erg-6 (Probable squalene synthase) in Neurospora crassa [Q7S4Z6]

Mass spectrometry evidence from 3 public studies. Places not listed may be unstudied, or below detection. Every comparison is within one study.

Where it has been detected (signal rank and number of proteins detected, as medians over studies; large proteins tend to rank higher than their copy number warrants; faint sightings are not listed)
* cultured cells; no. 770 of 3200 (2 studies, 730 to 820)
* mycelium; no. 910 of 3600 (1 study)
* conidia; no. 1100 of 3600 (1 study)